**Proteins of human cultured cells carrying a Renilla luciferase control construct, before the time course (1 to 348 of 3836)**

This study built a proteome-scale system to find human proteins that trigger degradation or stabilization of a target protein once brought close to it, with the BCR-ABL1 fusion kinase as a test target. Renilla luciferase, an enzyme from a sea pansy with no human counterpart, serves as an inert control fusion partner. This sample comes from control cells at the 0 h point and was measured by spectral counting.

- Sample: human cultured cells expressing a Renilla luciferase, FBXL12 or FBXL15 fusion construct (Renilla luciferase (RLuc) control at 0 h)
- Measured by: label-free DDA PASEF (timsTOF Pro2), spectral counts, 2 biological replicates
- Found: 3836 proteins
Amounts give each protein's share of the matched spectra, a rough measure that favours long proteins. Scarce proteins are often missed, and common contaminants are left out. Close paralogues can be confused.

gene name	protein id	name	share (%)	found in
HSP90AB1	P08238	Heat shock protein HSP 90-beta	0.82	2/2
ACTB/ACTG1	P60709	Actin, cytoplasmic 1	0.64	2/2
ENO1	P06733	Alpha-enolase	0.6	2/2
EEF1A1	P68104	Elongation factor 1-alpha 1	0.55	2/2
TUBB	P07437	Tubulin beta chain	0.52	2/2
ALDOA	P04075	Fructose-bisphosphate aldolase A	0.5	2/2
GAPDH	P04406	Glyceraldehyde-3-phosphate dehydrogenase	0.47	2/2
PRKDC	P78527	DNA-dependent protein kinase catalytic subunit	0.46	2/2
HSPA8	P11142	Heat shock cognate 71 kDa protein	0.46	2/2
TUBA1B	P68363	Tubulin alpha-1B chain	0.42	2/2
EEF2	P13639	Elongation factor 2	0.41	2/2
HSPD1	P10809	60 kDa heat shock protein, mitochondrial	0.41	2/2
HSPA1A/HSPA1B	P0DMV8	Heat shock 70 kDa protein 1A	0.37	2/2
FLNA	P21333	Filamin-A	0.36	2/2
CLTC	Q00610	Clathrin heavy chain 1	0.35	2/2
FASN	P49327	Fatty acid synthase	0.33	2/2
DYNC1H1	Q14204	Cytoplasmic dynein 1 heavy chain 1	0.32	2/2
VIM	P08670	Vimentin	0.32	2/2
HNRNPA2B1	P22626	Heterogeneous nuclear ribonucleoproteins A2/B1	0.31	2/2
EPRS1	P07814	Bifunctional glutamate/proline--tRNA ligase	0.31	2/2
PKM	P14618	Pyruvate kinase PKM	0.3	2/2
HSP90AA1	P07900	Heat shock protein HSP 90-alpha	0.29	2/2
TLN1	Q9Y490	Talin-1	0.28	2/2
HSPA9	P38646	Stress-70 protein, mitochondrial	0.28	2/2
NPM1	P06748	Nucleophosmin	0.26	2/2
PARP1	P09874	Poly [ADP-ribose] polymerase 1	0.25	2/2
MSN	P26038	Moesin	0.25	2/2
MYH9	P35579	Myosin-9	0.25	2/2
HNRNPU	Q00839	Heterogeneous nuclear ribonucleoprotein U	0.24	2/2
PGK1	P00558	Phosphoglycerate kinase 1	0.24	2/2
ACTN4	O43707	Alpha-actinin-4	0.23	2/2
CCT8	P50990	T-complex protein 1 subunit theta	0.23	2/2
HSPA5	P11021	Endoplasmic reticulum chaperone BiP	0.23	2/2
HNRNPA1	P09651	Heterogeneous nuclear ribonucleoprotein A1	0.23	2/2
DHX9	Q08211	ATP-dependent RNA helicase A	0.22	2/2
HSP90B1	P14625	Endoplasmin	0.22	2/2
LRPPRC	P42704	Leucine-rich PPR motif-containing protein, mitochondrial	0.21	2/2
HNRNPM	P52272	Heterogeneous nuclear ribonucleoprotein M	0.21	2/2
CCT2	P78371	T-complex protein 1 subunit beta	0.21	2/2
GART	P22102	Trifunctional purine biosynthetic protein adenosine-3	0.21	2/2
H4C1	P62805	Histone H4	0.2	2/2
HSPA4	P34932	Heat shock 70 kDa protein 4	0.2	2/2
HNRNPL	P14866	Heterogeneous nuclear ribonucleoprotein L	0.2	2/2
DDX21	Q9NR30	Nucleolar RNA helicase 2	0.2	2/2
SND1	Q7KZF4	Staphylococcal nuclease domain-containing protein 1	0.19	2/2
ATP5F1B	P06576	ATP synthase F(1) complex subunit beta, mitochondrial	0.19	2/2
STIP1	P31948	Stress-induced-phosphoprotein 1	0.19	2/2
GSTP1	P09211	Glutathione S-transferase P	0.19	2/2
GCN1	Q92616	Stalled ribosome sensor GCN1	0.19	2/2
AHNAK	Q09666	Neuroblast differentiation-associated protein AHNAK	0.18	2/2
TRIM28	Q13263	Transcription intermediary factor 1-beta	0.18	2/2
TKT	P29401	Transketolase	0.18	2/2
EIF4A1	P60842	Eukaryotic initiation factor 4A-I	0.18	2/2
TCP1	P17987	T-complex protein 1 subunit alpha	0.18	2/2
PRPF8	Q6P2Q9	Pre-mRNA-processing-splicing factor 8	0.18	2/2
PRDX1	Q06830	Peroxiredoxin-1	0.18	2/2
PDIA3	P30101	Protein disulfide-isomerase A3	0.18	2/2
VCL	P18206	Vinculin	0.18	2/2
PPIA	P62937	Peptidyl-prolyl cis-trans isomerase A	0.18	2/2
CCT5	P48643	T-complex protein 1 subunit epsilon	0.18	2/2
PRDX6	P30041	Peroxiredoxin-6	0.18	2/2
SNRNP200	O75643	U5 small nuclear ribonucleoprotein 200 kDa helicase	0.17	2/2
NCL	P19338	Nucleolin	0.17	2/2
RPS27A	P62979	Ubiquitin-ribosomal protein eS31 fusion protein	0.17	2/2
VCP	P55072	Transitional endoplasmic reticulum ATPase	0.17	2/2
HNRNPK	P61978	Heterogeneous nuclear ribonucleoprotein K	0.17	2/2
CCT4	P50991	T-complex protein 1 subunit delta	0.17	2/2
ATIC	P31939	Bifunctional purine biosynthesis protein ATIC	0.17	2/2
GDI2	P50395	Rab GDP dissociation inhibitor beta	0.17	2/2
GPI	P06744	Glucose-6-phosphate isomerase	0.16	2/2
TPI1	P60174	Triosephosphate isomerase	0.16	2/2
LMNA	P02545	Prelamin-A/C	0.16	2/2
UBA1	P22314	Ubiquitin-like modifier-activating enzyme 1	0.16	2/2
ANXA1	P04083	Annexin A1	0.16	2/2
CCT3	P49368	T-complex protein 1 subunit gamma	0.16	2/2
FSCN1	Q16658	Fascin	0.16	2/2
GANAB	Q14697	Neutral alpha-glucosidase AB	0.16	2/2
ACLY	P53396	ATP-citrate synthase	0.16	2/2
CAD	P27708	Multifunctional protein CAD	0.15	2/2
DDX5	P17844	Probable ATP-dependent RNA helicase DDX5	0.15	2/2
CALR	P27797	Calreticulin	0.15	2/2
RPL3	P39023	Large ribosomal subunit protein uL3	0.15	2/2
PA2G4	Q9UQ80	Proliferation-associated protein 2G4	0.15	2/2
SFPQ	P23246	Splicing factor, proline- and glutamine-rich	0.15	2/2
AARS1	P49588	Alanine--tRNA ligase, cytoplasmic	0.15	2/2
FLNB	O75369	Filamin-B	0.14	2/2
TOP2A	P11388	DNA topoisomerase 2-alpha	0.14	2/2
PDIA4	P13667	Protein disulfide-isomerase A4	0.14	2/2
XRCC6	P12956	X-ray repair cross-complementing protein 6	0.14	2/2
RACK1	P63244	Small ribosomal subunit protein RACK1	0.14	2/2
RPS3A	P61247	Small ribosomal subunit protein eS1	0.14	2/2
PABPC1	P11940	Polyadenylate-binding protein 1	0.14	2/2
CCT7	Q99832	T-complex protein 1 subunit eta	0.14	2/2
LDHA	P00338	L-lactate dehydrogenase A chain	0.14	2/2
EEF1G	P26641	Elongation factor 1-gamma	0.14	2/2
KHSRP	Q92945	Far upstream element-binding protein 2	0.14	2/2
UBR4	Q5T4S7	E3 ubiquitin-protein ligase UBR4	0.14	2/2
ALDH1A2	O94788	Retinal dehydrogenase 2	0.14	2/2
ANXA2	P07355	Annexin A2	0.14	2/2
P4HB	P07237	Protein disulfide-isomerase	0.14	2/2
RPL4	P36578	Large ribosomal subunit protein uL4	0.14	2/2
MDH2	P40926	Malate dehydrogenase, mitochondrial	0.14	2/2
ATP5F1A	P25705	ATP synthase F(1) complex subunit alpha, mitochondrial	0.14	2/2
MYH10	P35580	Myosin-10	0.14	2/2
MCM7	P33993	DNA replication licensing factor MCM7	0.14	2/2
PDCD6IP	Q8WUM4	Programmed cell death 6-interacting protein	0.14	2/2
XRCC5	P13010	X-ray repair cross-complementing protein 5	0.14	2/2
SSB	P05455	Lupus La protein	0.14	2/2
VARS1	P26640	Valine--tRNA ligase	0.14	2/2
YBX1	P67809	Y-box-binding protein 1	0.13	2/2
PGAM1	P18669	Phosphoglycerate mutase 1	0.13	2/2
RPS4X	P62701	Small ribosomal subunit protein eS4, X isoform	0.13	2/2
COPA	P53621	Coatomer subunit alpha	0.13	2/2
LARS1	Q9P2J5	Leucine--tRNA ligase, cytoplasmic	0.13	2/2
HNRNPD	Q14103	Heterogeneous nuclear ribonucleoprotein D0	0.13	2/2
FKBP4	Q02790	Peptidyl-prolyl cis-trans isomerase FKBP4	0.13	2/2
XPO1	O14980	Exportin-1	0.13	2/2
TUFM	P49411	Elongation factor Tu, mitochondrial	0.13	2/2
NONO	Q15233	Non-POU domain-containing octamer-binding protein	0.13	2/2
HNRNPH1	P31943	Heterogeneous nuclear ribonucleoprotein H	0.13	2/2
GMPS	P49915	GMP synthase [glutamine-hydrolyzing]	0.13	2/2
EIF3A	Q14152	Eukaryotic translation initiation factor 3 subunit A	0.13	2/2
PTBP1	P26599	Polypyrimidine tract-binding protein 1	0.13	2/2
IQGAP1	P46940	Ras GTPase-activating-like protein IQGAP1	0.13	2/2
HNRNPA3	P51991	Heterogeneous nuclear ribonucleoprotein A3	0.13	2/2
CANX	P27824	Calnexin	0.13	2/2
PGD	P52209	6-phosphogluconate dehydrogenase, decarboxylating	0.12	2/2
RPL5	P46777	Large ribosomal subunit protein uL18	0.12	2/2
TPR	P12270	Nucleoprotein TPR	0.12	2/2
YWHAZ	P63104	14-3-3 protein zeta/delta	0.12	2/2
CLIC1	O00299	Chloride intracellular channel protein 1	0.12	2/2
ILF3	Q12906	Interleukin enhancer-binding factor 3	0.12	2/2
CKAP5	Q14008	Cytoskeleton-associated protein 5	0.12	2/2
RPLP0	P05388	Large ribosomal subunit protein uL10	0.12	2/2
PARK7	Q99497	Parkinson disease protein 7	0.12	2/2
G6PD	P11413	Glucose-6-phosphate 1-dehydrogenase	0.12	2/2
HYOU1	Q9Y4L1	Hypoxia up-regulated protein 1	0.12	2/2
CFL1	P23528	Cofilin-1	0.12	2/2
VDAC2	P45880	Non-selective voltage-gated ion channel VDAC2	0.12	2/2
PPA1	Q15181	Inorganic pyrophosphatase	0.12	2/2
LMNB1	P20700	Lamin-B1	0.12	2/2
HSPH1	Q92598	Heat shock protein 105 kDa	0.12	2/2
MATR3	P43243	Matrin-3	0.12	2/2
PSMD2	Q13200	26S proteasome non-ATPase regulatory subunit 2	0.12	2/2
RPS7	P62081	Small ribosomal subunit protein eS7	0.12	2/2
H2BC12	O60814	Histone H2B type 1-K	0.12	2/2
PCBP1	Q15365	Poly(rC)-binding protein 1	0.12	2/2
CKB	P12277	Creatine kinase B-type	0.12	2/2
KPNB1	Q14974	Importin subunit beta-1	0.12	2/2
MCM4	P33991	DNA replication licensing factor MCM4	0.12	2/2
PAICS	P22234	Bifunctional phosphoribosylaminoimidazole carboxylase/phosphoribosylaminoimidazole succinocarboxamide synthetase	0.11	2/2
CHD4	Q14839	Chromodomain-helicase-DNA-binding protein 4	0.11	2/2
SYNCRIP	O60506	Heterogeneous nuclear ribonucleoprotein Q	0.11	2/2
RANBP2	P49792	E3 SUMO-protein ligase RanBP2	0.11	2/2
FH	P07954	Fumarate hydratase, mitochondrial	0.11	2/2
LCP1	P13796	Plastin-2	0.11	2/2
RAN	P62826	GTP-binding nuclear protein Ran	0.11	2/2
SERBP1	Q8NC51	SERPINE1 mRNA-binding protein 1	0.11	2/2
SF3B3	Q15393	Splicing factor 3B subunit 3	0.11	2/2
TRAP1	Q12931	Heat shock protein 75 kDa, mitochondrial	0.11	2/2
HNRNPR	O43390	Heterogeneous nuclear ribonucleoprotein R	0.11	2/2
SDHA	P31040	Succinate dehydrogenase [ubiquinone] flavoprotein subunit, mitochondrial	0.11	2/2
GARS1	P41250	Glycine--tRNA ligase	0.11	2/2
IARS1	P41252	Isoleucine--tRNA ligase, cytoplasmic	0.11	2/2
EFTUD2	Q15029	116 kDa U5 small nuclear ribonucleoprotein component	0.11	2/2
EIF4G1	Q04637	Eukaryotic translation initiation factor 4 gamma 1	0.11	2/2
TARS1	P26639	Threonine--tRNA ligase 1, cytoplasmic	0.11	2/2
LDHB	P07195	L-lactate dehydrogenase B chain	0.11	2/2
CCT6A	P40227	T-complex protein 1 subunit zeta	0.11	2/2
IMPDH2	P12268	Inosine-5'-monophosphate dehydrogenase 2	0.11	2/2
NUP214	P35658	Nuclear pore complex protein Nup214	0.11	2/2
BLVRB	P30043	Flavin reductase (NADPH)	0.11	2/2
YARS1	P54577	Tyrosine--tRNA ligase, cytoplasmic	0.11	2/2
EIF3B	P55884	Eukaryotic translation initiation factor 3 subunit B	0.11	2/2
VDAC1	P21796	Non-selective voltage-gated ion channel VDAC1	0.1	2/2
IMMT	Q16891	MICOS complex subunit MIC60	0.1	2/2
HSPB1	P04792	Heat shock protein beta-1	0.1	2/2
ALDOC	P09972	Fructose-bisphosphate aldolase C	0.1	2/2
HADHA	P40939	Trifunctional enzyme subunit alpha, mitochondrial	0.1	2/2
HMGB1	P09429	High mobility group protein B1	0.1	2/2
IGF2BP1	Q9NZI8	Insulin-like growth factor 2 mRNA-binding protein 1	0.1	2/2
NASP	P49321	Nuclear autoantigenic sperm protein	0.1	2/2
RUVBL1	Q9Y265	RuvB-like 1	0.1	2/2
RPL7A	P62424	Large ribosomal subunit protein eL8	0.1	2/2
UBE2L3	P68036	Ubiquitin-conjugating enzyme E2 L3	0.1	2/2
RPS3	P23396	Small ribosomal subunit protein uS3	0.1	2/2
RCC2	Q9P258	Protein RCC2	0.1	2/2
UPF1	Q92900	Regulator of nonsense transcripts 1	0.099	2/2
SF3B1	O75533	Splicing factor 3B subunit 1	0.099	2/2
MCM2	P49736	DNA replication licensing factor MCM2	0.098	2/2
ACO2	Q99798	Aconitate hydratase, mitochondrial	0.098	2/2
PSMD1	Q99460	26S proteasome non-ATPase regulatory subunit 1	0.097	2/2
PFN1	P07737	Profilin-1	0.097	2/2
MCM3	P25205	DNA replication licensing factor MCM3	0.096	2/2
DHX15	O43143	ATP-dependent RNA helicase DHX15	0.096	2/2
SERPINH1	P50454	Serpin H1	0.096	2/2
CAP1	Q01518	Adenylyl cyclase-associated protein 1	0.096	2/2
DARS1	P14868	Aspartate--tRNA ligase, cytoplasmic	0.096	2/2
EZR	P15311	Ezrin	0.095	2/2
IPO5	O00410	Importin-5	0.095	2/2
DDB1	Q16531	DNA damage-binding protein 1	0.095	2/2
RNH1	P13489	Ribonuclease inhibitor	0.095	2/2
DDX39B	Q13838	Spliceosome RNA helicase DDX39B	0.095	2/2
EIF5A	P63241	Eukaryotic translation initiation factor 5A-1	0.095	2/2
WARS1	P23381	Tryptophan--tRNA ligase, cytoplasmic	0.095	2/2
XPO5	Q9HAV4	Exportin-5	0.094	2/2
AK2	P54819	Adenylate kinase 2, mitochondrial	0.094	2/2
SARS1	P49591	Serine--tRNA ligase, cytoplasmic	0.094	2/2
MARS1	P56192	Methionine--tRNA ligase, cytoplasmic	0.094	2/2
G3BP1	Q13283	Ras GTPase-activating protein-binding protein 1	0.094	2/2
NARS1	O43776	Asparagine--tRNA ligase, cytoplasmic	0.094	2/2
FUBP1	Q96AE4	Far upstream element-binding protein 1	0.093	2/2
HNRNPC	P07910	Heterogeneous nuclear ribonucleoproteins C1/C2	0.093	2/2
DIAPH1	O60610	Protein diaphanous homolog 1	0.093	2/2
CSE1L	P55060	Exportin-2	0.092	2/2
RPL8	P62917	Large ribosomal subunit protein uL2	0.092	2/2
USP14	P54578	Ubiquitin carboxyl-terminal hydrolase 14	0.092	2/2
RARS1	P54136	Arginine--tRNA ligase, cytoplasmic	0.092	2/2
RPS2	P15880	Small ribosomal subunit protein uS5	0.092	2/2
VAPA	Q9P0L0	Vesicle-associated membrane protein-associated protein A	0.09	2/2
AHCY	P23526	Adenosylhomocysteinase	0.09	2/2
TAGLN2	P37802	Transgelin-2	0.089	2/2
SLC25A5	P05141	ADP/ATP translocase 2	0.089	2/2
KRT18	P05783	Keratin, type I cytoskeletal 18	0.088	2/2
SOD1	P00441	Superoxide dismutase [Cu-Zn]	0.087	2/2
CAND1	Q86VP6	Cullin-associated NEDD8-dissociated protein 1	0.087	2/2
COPB1	P53618	Coatomer subunit beta	0.087	2/2
PLEC	Q15149	Plectin	0.086	2/2
TFRC	P02786	Transferrin receptor protein 1	0.086	2/2
HMGB2	P26583	High mobility group protein B2	0.085	2/2
RPL12	P30050	Large ribosomal subunit protein uL11	0.085	2/2
MCM6	Q14566	DNA replication licensing factor MCM6	0.085	2/2
HNRNPF	P52597	Heterogeneous nuclear ribonucleoprotein F	0.085	2/2
MAPK1	P28482	Mitogen-activated protein kinase 1	0.085	2/2
ATP6V1A	P38606	V-type proton ATPase catalytic subunit A	0.084	2/2
MCM5	P33992	DNA replication licensing factor MCM5	0.084	2/2
LAP3	P28838	Cytosol aminopeptidase	0.084	2/2
DLD	P09622	Dihydrolipoyl dehydrogenase, mitochondrial	0.084	2/2
VAT1	Q99536	Synaptic vesicle membrane protein VAT-1 homolog	0.084	2/2
EIF5B	O60841	Eukaryotic translation initiation factor 5B	0.084	2/2
KPNA2	P52292	Importin subunit alpha-1	0.084	2/2
CACYBP	Q9HB71	Calcyclin-binding protein	0.084	2/2
PSMD3	O43242	26S proteasome non-ATPase regulatory subunit 3	0.083	2/2
DDX1	Q92499	ATP-dependent RNA helicase DDX1	0.082	2/2
PFAS	O15067	Phosphoribosylformylglycinamidine synthase	0.082	2/2
RPS6	P62753	Small ribosomal subunit protein eS6	0.082	2/2
RPL7	P18124	Large ribosomal subunit protein uL30	0.082	2/2
ATP2A2	P16615	Sarcoplasmic/endoplasmic reticulum calcium ATPase 2	0.082	2/2
SF3B2	Q13435	Splicing factor 3B subunit 2	0.081	2/2
NAA15	Q9BXJ9	N-alpha-acetyltransferase 15, NatA auxiliary subunit	0.081	2/2
ABCF1	Q8NE71	ATP-binding cassette sub-family F member 1	0.081	2/2
NAT10	Q9H0A0	RNA cytidine acetyltransferase	0.08	2/2
HSD17B10	Q99714	3-hydroxyacyl-CoA dehydrogenase type-2	0.078	2/2
TALDO1	P37837	Transaldolase	0.078	2/2
DNAJA1	P31689	DnaJ homolog subfamily A member 1	0.078	2/2
RUVBL2	Q9Y230	RuvB-like 2	0.077	2/2
RPL17	P18621	Large ribosomal subunit protein uL22	0.077	2/2
OAT	P04181	Ornithine aminotransferase, mitochondrial	0.077	2/2
ADH5	P11766	Alcohol dehydrogenase class-3	0.077	2/2
MAP4	P27816	Microtubule-associated protein 4	0.076	2/2
MPP1	Q00013	55 kDa erythrocyte membrane protein	0.076	2/2
ACAT1	P24752	Acetyl-CoA acetyltransferase, mitochondrial	0.076	2/2
ATP1A1	P05023	Sodium/potassium-transporting ATPase subunit alpha-1	0.076	2/2
RPL6	Q02878	Large ribosomal subunit protein eL6	0.076	2/2
H2AC18	Q6FI13	Histone H2A type 2-A	0.076	1/2
PCNA	P12004	Proliferating cell nuclear antigen	0.076	2/2
RPN1	P04843	Dolichyl-diphosphooligosaccharide--protein glycosyltransferase subunit 1	0.076	2/2
KRT19	P08727	Keratin, type I cytoskeletal 19	0.076	2/2
RPS17	P08708	Small ribosomal subunit protein eS17	0.076	2/2
ABCE1	P61221	ATP-binding cassette sub-family E member 1	0.075	2/2
OLA1	Q9NTK5	Obg-like ATPase 1	0.075	2/2
CAT	P04040	Catalase	0.075	2/2
HSD17B4	P51659	Peroxisomal multifunctional enzyme type 2	0.074	2/2
NUP210	Q8TEM1	Nuclear pore membrane glycoprotein 210	0.074	2/2
NANS	Q9NR45	N-acetylneuraminate-9-phosphate synthase	0.074	2/2
H1-4	P10412	Histone H1.4	0.074	2/2
DDX17	Q92841	Probable ATP-dependent RNA helicase DDX17	0.074	2/2
USO1	O60763	General vesicular transport factor p115	0.074	2/2
LONP1	P36776	Lon protease homolog, mitochondrial	0.073	2/2
ILF2	Q12905	Interleukin enhancer-binding factor 2	0.073	2/2
KARS1	Q15046	Lysine--tRNA ligase	0.073	2/2
RANBP1	P43487	Ran-specific GTPase-activating protein	0.073	2/2
RPS8	P62241	Small ribosomal subunit protein eS8	0.073	2/2
YWHAG	P61981	14-3-3 protein gamma	0.073	2/2
PSMA1	P25786	Proteasome subunit alpha type-1	0.073	2/2
RPSA	P08865	Small ribosomal subunit protein uS2	0.073	2/2
PDIA6	Q15084	Protein disulfide-isomerase A6	0.072	2/2
NUDC	Q9Y266	Nuclear migration protein nudC	0.072	2/2
RPL15	P61313	Large ribosomal subunit protein eL15	0.072	2/2
RPS10	P46783	Small ribosomal subunit protein eS10	0.072	2/2
MSH6	P52701	DNA mismatch repair protein Msh6	0.072	2/2
RPL10A	P62906	Large ribosomal subunit protein uL1	0.072	2/2
PFKP	Q01813	ATP-dependent 6-phosphofructokinase, platelet type	0.072	2/2
MDH1	P40925	Malate dehydrogenase, cytoplasmic	0.072	2/2
ACACA	Q13085	Acetyl-CoA carboxylase 1	0.072	2/2
DDX6	P26196	Probable ATP-dependent RNA helicase DDX6	0.072	2/2
ACTC1	P68032	Actin, alpha cardiac muscle 1	0.072	2/2
PHB1	P35232	Prohibitin 1	0.071	2/2
RSL1D1	O76021	Ribosomal L1 domain-containing protein 1	0.071	2/2
SMARCA5	O60264	SWI/SNF-related matrix-associated actin-dependent regulator of chromatin subfamily A member 5	0.071	2/2
NUMA1	Q14980	Nuclear mitotic apparatus protein 1	0.071	2/2
YWHAE	P62258	14-3-3 protein epsilon	0.071	2/2
RPL23	P62829	Large ribosomal subunit protein uL14	0.071	2/2
SHMT2	P34897	Serine hydroxymethyltransferase, mitochondrial	0.071	2/2
RBMX	P38159	RNA-binding motif protein, X chromosome	0.071	2/2
RPL9	P32969	Large ribosomal subunit protein uL6	0.07	2/2
NUP155	O75694	Nuclear pore complex protein Nup155	0.07	2/2
NOP56	O00567	Nucleolar protein 56	0.07	2/2
COPB2	P35606	Coatomer subunit beta'	0.07	2/2
SERPINB6	P35237	Serpin B6	0.07	2/2
CRKL	P46109	Crk-like protein	0.07	2/2
NSUN2	Q08J23	RNA cytosine C(5)-methyltransferase NSUN2	0.07	2/2
RPL23A	P62750	Large ribosomal subunit protein uL23	0.07	2/2
FERMT3	Q86UX7	Fermitin family homolog 3	0.07	2/2
IPO7	O95373	Importin-7	0.07	2/2
SPTA1	P02549	Spectrin alpha chain, erythrocytic 1	0.07	2/2
FBL	P22087	rRNA 2'-O-methyltransferase fibrillarin	0.069	2/2
PSMC3	P17980	26S proteasome regulatory subunit 6A	0.069	2/2
UBAP2L	Q14157	Ubiquitin-associated protein 2-like	0.069	2/2
KIF5B	P33176	Kinesin-1 heavy chain	0.069	2/2
VASP	P50552	Vasodilator-stimulated phosphoprotein	0.069	2/2
NME2	P22392	Nucleoside diphosphate kinase B	0.069	2/2
EIF3C	Q99613	Eukaryotic translation initiation factor 3 subunit C	0.069	2/2
NPEPPS	P55786	Puromycin-sensitive aminopeptidase	0.069	2/2
SPTBN1	Q01082	Spectrin beta chain, non-erythrocytic 1	0.069	2/2
ESYT1	Q9BSJ8	Extended synaptotagmin-1	0.068	2/2
PSMC2	P35998	26S proteasome regulatory subunit 7	0.068	2/2
PPP2R1A	P30153	Serine/threonine-protein phosphatase 2A 65 kDa regulatory subunit A alpha isoform	0.068	2/2
PHB2	Q99623	Prohibitin-2	0.068	2/2
EIF3I	Q13347	Eukaryotic translation initiation factor 3 subunit I	0.068	2/2
GSPT1	P15170	Eukaryotic peptide chain release factor GTP-binding subunit ERF3A	0.068	2/2
UQCRC1	P31930	Cytochrome b-c1 complex subunit 1, mitochondrial	0.068	2/2
PRDX2	P32119	Peroxiredoxin-2	0.068	2/2
NME1	P15531	Nucleoside diphosphate kinase A	0.068	2/2
PSMD12	O00232	26S proteasome non-ATPase regulatory subunit 12	0.068	2/2
EIF4B	P23588	Eukaryotic translation initiation factor 4B	0.067	2/2
RPL10	P27635	Large ribosomal subunit protein uL16	0.067	2/2
QARS1	P47897	Glutamine--tRNA ligase	0.067	2/2
FKBP5	Q13451	Peptidyl-prolyl cis-trans isomerase FKBP5	0.067	2/2
RPS19	P39019	Small ribosomal subunit protein eS19	0.067	2/2
WDR1	O75083	WD repeat-containing protein 1	0.067	2/2
ATAD3A	Q9NVI7	ATPase family AAA domain-containing protein 3A	0.067	2/2
MYBBP1A	Q9BQG0	Myb-binding protein 1A	0.067	2/2
RPS5	P46782	Small ribosomal subunit protein uS7	0.067	2/2
MKI67	P46013	Proliferation marker protein Ki-67	0.067	2/2
HUWE1	Q7Z6Z7	E3 ubiquitin-protein ligase HUWE1	0.066	2/2
ACAT2	Q9BWD1	Acetyl-CoA acetyltransferase, cytosolic	0.066	2/2
SUPT16H	Q9Y5B9	FACT complex subunit SPT16	0.066	2/2

The most abundant proteins are what a proliferating cultured cell is expected to contain: chaperones (HSP90AB1, HSPA8, HSPD1), glycolytic enzymes (ENO1, ALDOA, GAPDH, PKM, PGK1), cytoskeletal proteins (actin, tubulins, vimentin, filamin-A) and translation factors. PRKDC ranks unusually high, consistent with its large size and high abundance in transformed human cells. Spectral counts favour long proteins, so large proteins such as DYNC1H1 and FASN may rank higher than their molar amounts.